uap1l1 UDP-N-acetylhexosamine pyrophosphorylase-like protein 1, Danio rerio

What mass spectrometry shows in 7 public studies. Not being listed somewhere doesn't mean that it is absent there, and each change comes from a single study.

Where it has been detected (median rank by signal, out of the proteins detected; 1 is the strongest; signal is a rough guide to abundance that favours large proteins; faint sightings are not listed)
brain; no. 500 of 800 (1 study)
sperm; no. 1500 of 4700 (1 study)
embryo; no. 1800 of 5700 (2 studies, 1000 to 2500)
larva; no. 2200 of 6000 (1 study)
atrium; no. 2600 of 5300 (1 study)
larval trunk; no. 3600 of 5700 (1 study)